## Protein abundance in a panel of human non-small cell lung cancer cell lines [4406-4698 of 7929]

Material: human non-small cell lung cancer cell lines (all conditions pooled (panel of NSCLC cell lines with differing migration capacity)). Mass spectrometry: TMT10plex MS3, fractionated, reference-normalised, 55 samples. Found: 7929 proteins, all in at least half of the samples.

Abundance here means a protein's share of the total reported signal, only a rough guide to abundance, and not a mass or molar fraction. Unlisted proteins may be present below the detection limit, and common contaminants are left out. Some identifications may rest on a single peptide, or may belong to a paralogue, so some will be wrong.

| Rank | Gene | Protein | Abundance (ppm) | Detected in |
| --- | --- | --- | --- | --- |
| 4406 | DDX31 | ATP-dependent DNA helicase DDX31 | 13 | 55/55 |
| 4407 | EXOSC3 | Exosome complex component RRP40 | 13 | 55/55 |
| 4408 | ZMAT2 | Zinc finger matrin-type protein 2 | 13 | 47/55 |
| 4409 | FKBP14 | Peptidyl-prolyl cis-trans isomerase FKBP14 | 13 | 39/55 |
| 4410 | MCU | Calcium uniporter protein, mitochondrial | 13 | 55/55 |
| 4411 | RANGRF | Ran guanine nucleotide release factor | 13 | 55/55 |
| 4412 | KATNB1 | Katanin p80 WD40 repeat-containing subunit B1 | 13 | 55/55 |
| 4413 | TMED8 | Protein TMED8 | 13 | 55/55 |
| 4414 | NR2F6 | Nuclear receptor subfamily 2 group F member 6 | 13 | 55/55 |
| 4415 | KRR1 | KRR1 small subunit processome component homolog | 13 | 55/55 |
| 4416 | DMAP1 | DNA methyltransferase 1-associated protein 1 | 13 | 55/55 |
| 4417 | TSR3 | 18S rRNA aminocarboxypropyltransferase | 13 | 55/55 |
| 4418 | MYO5B | Unconventional myosin-Vb | 13 | 55/55 |
| 4419 | VPS39 | Vam6/Vps39-like protein | 13 | 55/55 |
| 4420 | ATG5 | Autophagy protein 5 | 13 | 55/55 |
| 4421 | HEATR6 | HEAT repeat-containing protein 6 | 13 | 55/55 |
| 4422 | GON7 | EKC/KEOPS complex subunit GON7 | 13 | 55/55 |
| 4423 | MAP4K3 | Mitogen-activated protein kinase kinase kinase kinase 3 | 13 | 55/55 |
| 4424 | RAI1 | Retinoic acid-induced protein 1 | 13 | 55/55 |
| 4425 | GNAI3 | Guanine nucleotide-binding protein G(i) subunit alpha-3 | 13 | 55/55 |
| 4426 | CDK13 | Cyclin-dependent kinase 13 | 13 | 55/55 |
| 4427 | LIMK1 | LIM domain kinase 1 | 13 | 55/55 |
| 4428 | TBC1D24 | TBC1 domain family member 24 | 13 | 55/55 |
| 4429 | DPH2 | 2-(3-amino-3-carboxypropyl)histidine synthase subunit 2 | 13 | 55/55 |
| 4430 | ZC3H7B | Zinc finger CCCH domain-containing protein 7B | 13 | 55/55 |
| 4431 | LDLR | Low-density lipoprotein receptor | 13 | 55/55 |
| 4432 | NAV2 | Neuron navigator 2 | 13 | 55/55 |
| 4433 | FAM120B | Constitutive coactivator of peroxisome proliferator-activated receptor gamma | 13 | 55/55 |
| 4434 | TARS3 | Threonine--tRNA ligase 2, cytoplasmic | 13 | 55/55 |
| 4435 | BLTP3B | Bridge-like lipid transfer protein family member 3B | 13 | 55/55 |
| 4436 | SMOC1 | SPARC-related modular calcium-binding protein 1 | 13 | 55/55 |
| 4437 | TENT4B | Terminal nucleotidyltransferase 4B | 13 | 55/55 |
| 4438 | SCRN3 | Secernin-3 | 13 | 55/55 |
| 4439 | INTS12 | Integrator complex subunit 12 | 13 | 55/55 |
| 4440 | INTS11 | Integrator complex subunit 11 | 13 | 55/55 |
| 4441 | RHOF | Rho-related GTP-binding protein RhoF | 13 | 55/55 |
| 4442 | RPS6KA5 | Ribosomal protein S6 kinase alpha-5 | 13 | 55/55 |
| 4443 | TMEM43 | Transmembrane protein 43 | 13 | 55/55 |
| 4444 | GOLPH3L | Golgi phosphoprotein 3-like | 13 | 55/55 |
| 4445 | TNIP1 | TNFAIP3-interacting protein 1 | 13 | 55/55 |
| 4446 | TRIM26 | Tripartite motif-containing protein 26 | 13 | 55/55 |
| 4447 | ZC3H8 | Zinc finger CCCH domain-containing protein 8 | 13 | 55/55 |
| 4448 | INCENP | Inner centromere protein | 13 | 55/55 |
| 4449 | NEPRO | Nucleolus and neural progenitor protein | 13 | 55/55 |
| 4450 | HINT3 | Adenosine 5'-monophosphoramidase HINT3 | 13 | 55/55 |
| 4451 | RSRC1 | Serine/Arginine-related protein 53 | 13 | 55/55 |
| 4452 | MMAA | Methylmalonic aciduria type A protein, mitochondrial | 13 | 55/55 |
| 4453 | HELLS | Lymphoid-specific helicase | 13 | 55/55 |
| 4454 | LTN1 | E3 ubiquitin-protein ligase listerin | 13 | 55/55 |
| 4455 | PUDP | Pseudouridine-5'-phosphatase | 13 | 55/55 |
| 4456 | KANK1 | KN motif and ankyrin repeat domain-containing protein 1 | 13 | 55/55 |
| 4457 | CHDH | Choline dehydrogenase, mitochondrial | 13 | 55/55 |
| 4458 | INTS4 | Integrator complex subunit 4 | 13 | 55/55 |
| 4459 | FRA10AC1 | Protein FRA10AC1 | 13 | 55/55 |
| 4460 | GPX2 | Glutathione peroxidase 2 | 13 | 55/55 |
| 4461 | RRAS2 | Ras-related protein R-Ras2 | 13 | 55/55 |
| 4462 | ERCC3 | General transcription and DNA repair factor IIH helicase/translocase subunit XPB | 13 | 55/55 |
| 4463 | ODR4 | Protein odr-4 homolog | 12 | 55/55 |
| 4464 | RUNX2 | Runt-related transcription factor 2 | 12 | 54/55 |
| 4465 | PI4KB | Phosphatidylinositol 4-kinase beta | 12 | 55/55 |
| 4466 | SLC12A6 | Solute carrier family 12 member 6 | 12 | 55/55 |
| 4467 | NHSL1 | NHS-like protein 1 | 12 | 55/55 |
| 4468 | ACBD6 | Acyl-CoA-binding domain-containing protein 6 | 12 | 55/55 |
| 4469 | DOP1B | Protein DOP1B | 12 | 55/55 |
| 4470 | ITGA1 | Integrin alpha-1 | 12 | 55/55 |
| 4471 | PSMB10 | Proteasome subunit beta type-10 | 12 | 55/55 |
| 4472 | DOCK9 | Dedicator of cytokinesis protein 9 | 12 | 55/55 |
| 4473 | PPP4C | Serine/threonine-protein phosphatase 4 catalytic subunit | 12 | 55/55 |
| 4474 | LRRC57 | Leucine-rich repeat-containing protein 57 | 12 | 55/55 |
| 4475 | TNS4 | Tensin-4 | 12 | 55/55 |
| 4476 | PRPF18 | Pre-mRNA-splicing factor 18 | 12 | 55/55 |
| 4477 | ACTR5 | Actin-related protein 5 | 12 | 55/55 |
| 4478 | COMMD9 | COMM domain-containing protein 9 | 12 | 55/55 |
| 4479 | PRIM2 | DNA primase large subunit | 12 | 55/55 |
| 4480 | ATL2 | Atlastin-2 | 12 | 55/55 |
| 4481 | SELENOF | Selenoprotein F | 12 | 55/55 |
| 4482 | RRN3 | RNA polymerase I-specific transcription initiation factor RRN3 | 12 | 55/55 |
| 4483 | GRHL2 | Grainyhead-like protein 2 homolog | 12 | 55/55 |
| 4484 | TMEM106B | Transmembrane protein 106B | 12 | 55/55 |
| 4485 | COX7C | Cytochrome c oxidase subunit 7C, mitochondrial | 12 | 55/55 |
| 4486 | CXXC1 | CXXC-type zinc finger protein 1 | 12 | 55/55 |
| 4487 | CD81 | CD81 antigen | 12 | 55/55 |
| 4488 | PRPF39 | Pre-mRNA-processing factor 39 | 12 | 55/55 |
| 4489 | CEP85 | Centrosomal protein of 85 kDa | 12 | 55/55 |
| 4490 | POLR1F | DNA-directed RNA polymerase I subunit RPA43 | 12 | 55/55 |
| 4491 | IGF2 | Insulin-like growth factor 2 | 12 | 55/55 |
| 4492 | PHACTR4 | Phosphatase and actin regulator 4 | 12 | 55/55 |
| 4493 | MRPL20 | Large ribosomal subunit protein bL20m | 12 | 55/55 |
| 4494 | APOBEC3B | DNA dC->dU-editing enzyme APOBEC-3B | 12 | 55/55 |
| 4495 | APOBEC3C | DNA dC->dU-editing enzyme APOBEC-3C | 12 | 55/55 |
| 4496 | SKA3 | Spindle and kinetochore-associated protein 3 | 12 | 55/55 |
| 4497 | TRAPPC13 | Trafficking protein particle complex subunit 13 | 12 | 55/55 |
| 4498 | SERF2 | Small EDRK-rich factor 2 | 12 | 55/55 |
| 4499 | ZNF330 | Zinc finger protein 330 | 12 | 55/55 |
| 4500 | WDFY3 | WD repeat and FYVE domain-containing protein 3 | 12 | 55/55 |
| 4501 | SCAMP1 | Secretory carrier-associated membrane protein 1 | 12 | 55/55 |
| 4502 | JAK1 | Tyrosine-protein kinase JAK1 | 12 | 55/55 |
| 4503 | BORCS7 | BLOC-1-related complex subunit 7 | 12 | 55/55 |
| 4504 | FAM111A | Serine protease FAM111A | 12 | 55/55 |
| 4505 | CD58 | Lymphocyte function-associated antigen 3 | 12 | 48/55 |
| 4506 | ARL5B | ADP-ribosylation factor-like protein 5B | 12 | 55/55 |
| 4507 | HAUS3 | HAUS augmin-like complex subunit 3 | 12 | 55/55 |
| 4508 | GDPGP1 | GDP-D-glucose phosphorylase 1 | 12 | 55/55 |
| 4509 | STXBP4 | Syntaxin-binding protein 4 | 12 | 55/55 |
| 4510 | DNAJC17 | DnaJ homolog subfamily C member 17 | 12 | 55/55 |
| 4511 | MAPK9 | Mitogen-activated protein kinase 9 | 12 | 55/55 |
| 4512 | RBPMS | RNA-binding protein with multiple splicing | 12 | 55/55 |
| 4513 | IGFBP2 | Insulin-like growth factor-binding protein 2 | 12 | 55/55 |
| 4514 | CD63 | CD63 antigen | 12 | 54/55 |
| 4515 | SMAD2 | Mothers against decapentaplegic homolog 2 | 12 | 55/55 |
| 4516 | USP28 | Ubiquitin carboxyl-terminal hydrolase 28 | 12 | 55/55 |
| 4517 | FHL3 | Four and a half LIM domains protein 3 | 12 | 55/55 |
| 4518 | PMF1 | Polyamine-modulated factor 1 | 12 | 55/55 |
| 4519 | GPSM1 | G-protein-signaling modulator 1 | 12 | 55/55 |
| 4520 | SYNPO | Synaptopodin | 12 | 55/55 |
| 4521 | GNPAT | Dihydroxyacetone phosphate acyltransferase | 12 | 55/55 |
| 4522 | CENPV | Centromere protein V | 12 | 55/55 |
| 4523 | CHMP7 | Charged multivesicular body protein 7 | 12 | 55/55 |
| 4524 | CMC4 | Cx9C motif-containing protein 4 | 12 | 55/55 |
| 4525 | MTHFSD | Methenyltetrahydrofolate synthase domain-containing protein | 12 | 55/55 |
| 4526 | DHX40 | Probable ATP-dependent RNA helicase DHX40 | 12 | 55/55 |
| 4527 | XYLB | Xylulose kinase | 12 | 55/55 |
| 4528 | OCLN | Occludin | 12 | 55/55 |
| 4529 | COBL | Protein cordon-bleu | 12 | 55/55 |
| 4530 | UBAP1 | Ubiquitin-associated protein 1 | 12 | 55/55 |
| 4531 | SRGAP1 | SLIT-ROBO Rho GTPase-activating protein 1 | 12 | 55/55 |
| 4532 | SYNE1 | Nesprin-1 | 12 | 55/55 |
| 4533 | SLC2A1 | Solute carrier family 2, facilitated glucose transporter member 1 | 12 | 55/55 |
| 4534 | ERMP1 | Endoplasmic reticulum metallopeptidase 1 | 12 | 55/55 |
| 4535 | TGFB2 | Transforming growth factor beta-2 proprotein | 12 | 55/55 |
| 4536 | C5orf22 | UPF0489 protein C5orf22 | 12 | 55/55 |
| 4537 | SLBP | Histone RNA hairpin-binding protein | 12 | 55/55 |
| 4538 | PSD3 | PH and SEC7 domain-containing protein 3 | 12 | 55/55 |
| 4539 | SDR39U1 | Epimerase family protein SDR39U1 | 12 | 55/55 |
| 4540 | PXDN | Peroxidasin homolog | 12 | 55/55 |
| 4541 | CCDC51 | Mitochondrial potassium channel | 12 | 55/55 |
| 4542 | UBP1 | Upstream-binding protein 1 | 12 | 47/55 |
| 4543 | IFIT5 | Interferon-induced protein with tetratricopeptide repeats 5 | 12 | 55/55 |
| 4544 | CTDSPL2 | CTD small phosphatase-like protein 2 | 12 | 55/55 |
| 4545 | CDC25C | M-phase inducer phosphatase 3 | 12 | 55/55 |
| 4546 | HLCS | Biotin--protein ligase | 12 | 55/55 |
| 4547 | MSI2 | RNA-binding protein Musashi homolog 2 | 12 | 55/55 |
| 4548 | GRPEL2 | GrpE protein homolog 2, mitochondrial | 12 | 55/55 |
| 4549 | ARRB2 | Beta-arrestin-2 | 12 | 55/55 |
| 4550 | NCOA2 | Nuclear receptor coactivator 2 | 12 | 55/55 |
| 4551 | MAOB | Amine oxidase [flavin-containing] B | 12 | 55/55 |
| 4552 | STX16 | Syntaxin-16 | 12 | 55/55 |
| 4553 | TARBP1 | tRNA (guanosine(18)-2'-O)-methyltransferase TARBP1 | 12 | 55/55 |
| 4554 | DLG3 | Disks large homolog 3 | 12 | 47/55 |
| 4555 | TEFM | Transcription elongation factor, mitochondrial | 12 | 55/55 |
| 4556 | SPIN1 | Spindlin-1 | 12 | 55/55 |
| 4557 | ATF7 | Cyclic AMP-dependent transcription factor ATF-7 | 12 | 55/55 |
| 4558 | WBP4 | WW domain-binding protein 4 | 12 | 55/55 |
| 4559 | TONSL | Tonsoku-like protein | 12 | 55/55 |
| 4560 | RPUSD3 | Mitochondrial mRNA pseudouridine synthase RPUSD3 | 12 | 55/55 |
| 4561 | CISD2 | CDGSH iron-sulfur domain-containing protein 2 | 12 | 55/55 |
| 4562 | TRAPPC10 | Trafficking protein particle complex subunit 10 | 12 | 55/55 |
| 4563 | TRMT61B | tRNA (adenine(58)-N(1))-methyltransferase, mitochondrial | 12 | 55/55 |
| 4564 | CDC42EP4 | Cdc42 effector protein 4 | 12 | 55/55 |
| 4565 | RAB12 | Ras-related protein Rab-12 | 12 | 55/55 |
| 4566 | TRMU | Mitochondrial tRNA-specific 2-thiouridylase 1 | 12 | 55/55 |
| 4567 | DHTKD1 | 2-oxoadipate dehydrogenase complex component E1 | 12 | 55/55 |
| 4568 | LENG8 | Leukocyte receptor cluster member 8 | 12 | 55/55 |
| 4569 | SASH1 | SAM and SH3 domain-containing protein 1 | 12 | 55/55 |
| 4570 | HERC1 | Probable E3 ubiquitin-protein ligase HERC1 | 12 | 55/55 |
| 4571 | HGD | Homogentisate 1,2-dioxygenase | 12 | 55/55 |
| 4572 | GTF2H3 | General transcription factor IIH subunit 3 | 12 | 55/55 |
| 4573 | TBC1D2B | TBC1 domain family member 2B | 12 | 55/55 |
| 4574 | UBXN6 | UBX domain-containing protein 6 | 12 | 55/55 |
| 4575 | LSM14B | Protein LSM14 homolog B | 12 | 55/55 |
| 4576 | POLR1H | DNA-directed RNA polymerase I subunit RPA12 | 12 | 55/55 |
| 4577 | TBC1D22A | TBC1 domain family member 22A | 12 | 55/55 |
| 4578 | FGF2 | Fibroblast growth factor 2 | 12 | 55/55 |
| 4579 | ELP6 | Elongator complex protein 6 | 12 | 55/55 |
| 4580 | ALDH3B1 | Aldehyde dehydrogenase family 3 member B1 | 12 | 55/55 |
| 4581 | AHDC1 | Transcription factor Gibbin | 12 | 55/55 |
| 4582 | NFX1 | Transcriptional repressor NF-X1 | 12 | 55/55 |
| 4583 | TGOLN2 | Trans-Golgi network integral membrane protein 2 | 12 | 55/55 |
| 4584 | MED30 | Mediator of RNA polymerase II transcription subunit 30 | 12 | 55/55 |
| 4585 | APLP2 | Amyloid beta precursor like protein 2 | 12 | 55/55 |
| 4586 | NTAN1 | Protein N-terminal asparagine amidohydrolase | 12 | 55/55 |
| 4587 | CPE | Carboxypeptidase E | 12 | 55/55 |
| 4588 | COL5A1 | Collagen alpha-1(V) chain | 12 | 54/55 |
| 4589 | RPAP1 | RNA polymerase II-associated protein 1 | 12 | 55/55 |
| 4590 | PDK3 | [Pyruvate dehydrogenase (acetyl-transferring)] kinase isozyme 3, mitochondrial | 12 | 55/55 |
| 4591 | PLA2G15 | Lysosomal phospholipase A and acyltransferase | 12 | 47/55 |
| 4592 | C1orf122 | Uncharacterized protein C1orf122 | 11 | 32/55 |
| 4593 | GHDC | GH3 domain-containing protein | 11 | 55/55 |
| 4594 | INTS9 | Integrator complex subunit 9 | 11 | 55/55 |
| 4595 | CFAP298 | Cilia- and flagella-associated protein 298 | 11 | 55/55 |
| 4596 | ERCC5 | DNA excision repair protein ERCC-5 | 11 | 55/55 |
| 4597 | TIMP3 | Metalloproteinase inhibitor 3 | 11 | 55/55 |
| 4598 | TRAPPC9 | Trafficking protein particle complex subunit 9 | 11 | 55/55 |
| 4599 | PAN3 | PAN2-PAN3 deadenylation complex subunit PAN3 | 11 | 55/55 |
| 4600 | RTTN | Rotatin | 11 | 55/55 |
| 4601 | THSD4 | Thrombospondin type-1 domain-containing protein 4 | 11 | 55/55 |
| 4602 | PHIP | PH-interacting protein | 11 | 55/55 |
| 4603 | KDM2A | Lysine-specific demethylase 2A | 11 | 55/55 |
| 4604 | STARD10 | START domain-containing protein 10 | 11 | 55/55 |
| 4605 | MAP2K7 | Dual specificity mitogen-activated protein kinase kinase 7 | 11 | 55/55 |
| 4606 | MIB1 | E3 ubiquitin-protein ligase MIB1 | 11 | 55/55 |
| 4607 | LPIN3 | Phosphatidate phosphatase LPIN3 | 11 | 55/55 |
| 4608 | TBC1D10A | TBC1 domain family member 10A | 11 | 55/55 |
| 4609 | PIP4K2B | Phosphatidylinositol 5-phosphate 4-kinase type-2 beta | 11 | 55/55 |
| 4610 | KLHDC2 | Kelch domain-containing protein 2 | 11 | 55/55 |
| 4611 | RAB25 | Ras-related protein Rab-25 | 11 | 55/55 |
| 4612 | RAB27A | Ras-related protein Rab-27A | 11 | 55/55 |
| 4613 | YPEL5 | Protein yippee-like 5 | 11 | 55/55 |
| 4614 | KIAA1191 | Putative monooxygenase p33MONOX | 11 | 55/55 |
| 4615 | PTDSS1 | Phosphatidylserine synthase 1 | 11 | 39/55 |
| 4616 | SGPL1 | Sphingosine-1-phosphate lyase 1 | 11 | 55/55 |
| 4617 | WDR91 | WD repeat-containing protein 91 | 11 | 55/55 |
| 4618 | MCRIP1 | Mapk-regulated corepressor-interacting protein 1 | 11 | 55/55 |
| 4619 | GADD45GIP1 | Large ribosomal subunit protein mL64 | 11 | 55/55 |
| 4620 | MTMR14 | Phosphatidylinositol-3,5-bisphosphate 3-phosphatase MTMR14 | 11 | 55/55 |
| 4621 | WDR20 | WD repeat-containing protein 20 | 11 | 55/55 |
| 4622 | GBP1 | Guanylate-binding protein 1 | 11 | 55/55 |
| 4623 | MB | Myoglobin | 11 | 53/55 |
| 4624 | P3H4 | Endoplasmic reticulum protein SC65 | 11 | 55/55 |
| 4625 | PDE4D | 3',5'-cyclic-AMP phosphodiesterase 4D | 11 | 55/55 |
| 4626 | SNRPB2 | U2 small nuclear ribonucleoprotein B'' | 11 | 55/55 |
| 4627 | CDKN2C | Cyclin-dependent kinase 4 inhibitor C | 11 | 55/55 |
| 4628 | DCAF11 | DDB1- and CUL4-associated factor 11 | 11 | 55/55 |
| 4629 | ZBTB33 | Transcriptional regulator Kaiso | 11 | 55/55 |
| 4630 | LONP2 | Lon protease homolog 2, peroxisomal | 11 | 55/55 |
| 4631 | NLRX1 | NLR family member X1 | 11 | 55/55 |
| 4632 | SIRT6 | NAD-dependent protein deacylase sirtuin-6 | 11 | 55/55 |
| 4633 | DGCR8 | Microprocessor complex subunit DGCR8 | 11 | 55/55 |
| 4634 | DAXX | Death domain-associated protein 6 | 11 | 55/55 |
| 4635 | IBTK | Inhibitor of Bruton tyrosine kinase | 11 | 55/55 |
| 4636 | KLHL7 | Kelch-like protein 7 | 11 | 55/55 |
| 4637 | CLEC16A | Protein CLEC16A | 11 | 55/55 |
| 4638 | MTMR12 | Myotubularin-related protein 12 | 11 | 55/55 |
| 4639 | ZWINT | Outer kinetochore KNL1 complex subunit ZWINT | 11 | 55/55 |
| 4640 | NBEA | Neurobeachin | 11 | 55/55 |
| 4641 | C1orf174 | UPF0688 protein C1orf174 | 11 | 55/55 |
| 4642 | ARHGEF40 | Rho guanine nucleotide exchange factor 40 | 11 | 55/55 |
| 4643 | PLAU | Urokinase-type plasminogen activator | 11 | 55/55 |
| 4644 | PIGK | GPI-anchor transamidase | 11 | 55/55 |
| 4645 | MTO1 | 5-taurinomethyluridine-[tRNA] synthase subunit MTO1, mitochondrial | 11 | 55/55 |
| 4646 | CAMK1D | Calcium/calmodulin-dependent protein kinase type 1D | 11 | 55/55 |
| 4647 | TMEM33 | Transmembrane protein 33 | 11 | 55/55 |
| 4648 | TRIAP1 | TP53-regulated inhibitor of apoptosis 1 | 11 | 55/55 |
| 4649 | POP7 | Ribonuclease P protein subunit p20 | 11 | 39/55 |
| 4650 | HDGFL3 | Hepatoma-derived growth factor-related protein 3 | 11 | 52/55 |
| 4651 | LRRC41 | Leucine-rich repeat-containing protein 41 | 11 | 55/55 |
| 4652 | ZNF346 | Zinc finger protein 346 | 11 | 55/55 |
| 4653 | ALKBH4 | Alpha-ketoglutarate-dependent dioxygenase alkB homolog 4 | 11 | 55/55 |
| 4654 | HS2ST1 | Heparan sulfate 2-O-sulfotransferase 1 | 11 | 55/55 |
| 4655 | NEDD4 | E3 ubiquitin-protein ligase NEDD4 | 11 | 55/55 |
| 4656 | NCSTN | Nicastrin | 11 | 55/55 |
| 4657 | PCGF6 | Polycomb group RING finger protein 6 | 11 | 55/55 |
| 4658 | SORBS3 | Vinexin | 11 | 55/55 |
| 4659 | NBR1 | Next to BRCA1 gene 1 protein | 11 | 55/55 |
| 4660 | MFGE8 | Lactadherin | 11 | 55/55 |
| 4661 | GGA3 | ADP-ribosylation factor-binding protein GGA3 | 11 | 55/55 |
| 4662 | RP9 | Retinitis pigmentosa 9 protein | 11 | 55/55 |
| 4663 | COA3 | Cytochrome c oxidase assembly factor 3 homolog, mitochondrial | 11 | 55/55 |
| 4664 | RB1CC1 | RB1-inducible coiled-coil protein 1 | 11 | 55/55 |
| 4665 | TLE1 | Transducin-like enhancer protein 1 | 11 | 55/55 |
| 4666 | ATN1 | Atrophin-1 | 11 | 55/55 |
| 4667 | TOP3A | DNA topoisomerase 3-alpha | 11 | 55/55 |
| 4668 | WWC3 | Protein WWC3 | 11 | 55/55 |
| 4669 | ANKLE2 | Ankyrin repeat and LEM domain-containing protein 2 | 11 | 55/55 |
| 4670 | FOXK2 | Forkhead box protein K2 | 11 | 55/55 |
| 4671 | TSC22D2 | TSC22 domain family protein 2 | 11 | 55/55 |
| 4672 | SLC7A1 | High affinity cationic amino acid transporter 1 | 11 | 55/55 |
| 4673 | ACSS1 | Acetyl-coenzyme A synthetase 2-like, mitochondrial | 11 | 55/55 |
| 4674 | POLR2D | DNA-directed RNA polymerase II subunit RPB4 | 11 | 55/55 |
| 4675 | SELENOM | Selenoprotein M | 11 | 55/55 |
| 4676 | RBM15B | Putative RNA-binding protein 15B | 11 | 55/55 |
| 4677 | FNDC3B | Fibronectin type III domain-containing protein 3B | 11 | 55/55 |
| 4678 | CENPH | Centromere protein H | 11 | 55/55 |
| 4679 | KNSTRN | Small kinetochore-associated protein | 11 | 55/55 |
| 4680 | AKAP1 | A-kinase anchor protein 1, mitochondrial | 11 | 55/55 |
| 4681 | TNFAIP3 | Tumor necrosis factor alpha-induced protein 3 | 11 | 55/55 |
| 4682 | NF2 | Merlin | 11 | 55/55 |
| 4683 | LDAH | Lipid droplet-associated hydrolase | 11 | 55/55 |
| 4684 | NHLRC3 | NHL repeat-containing protein 3 | 11 | 47/55 |
| 4685 | EPHB6 | Ephrin type-B receptor 6 | 11 | 55/55 |
| 4686 | PKP4 | Plakophilin-4 | 11 | 55/55 |
| 4687 | MORF4L1 | Mortality factor 4-like protein 1 | 11 | 55/55 |
| 4688 | POGLUT2 | Protein O-glucosyltransferase 2 | 11 | 55/55 |
| 4689 | TBC1D17 | TBC1 domain family member 17 | 11 | 55/55 |
| 4690 | LAMTOR1 | Ragulator complex protein LAMTOR1 | 11 | 55/55 |
| 4691 | LIPA | Lysosomal acid lipase/cholesteryl ester hydrolase | 11 | 55/55 |
| 4692 | RASA2 | Ras GTPase-activating protein 2 | 11 | 55/55 |
| 4693 | SORBS2 | Sorbin and SH3 domain-containing protein 2 | 11 | 55/55 |
| 4694 | WDCP | WD repeat and coiled-coil-containing protein | 11 | 55/55 |
| 4695 | GPC1 | Glypican-1 | 11 | 55/55 |
| 4696 | TIMELESS | Protein timeless homolog | 11 | 55/55 |
| 4697 | IFIH1 | Interferon-induced helicase C domain-containing protein 1 | 11 | 55/55 |
| 4698 | CCM2 | Cerebral cavernous malformations 2 protein | 11 | 55/55 |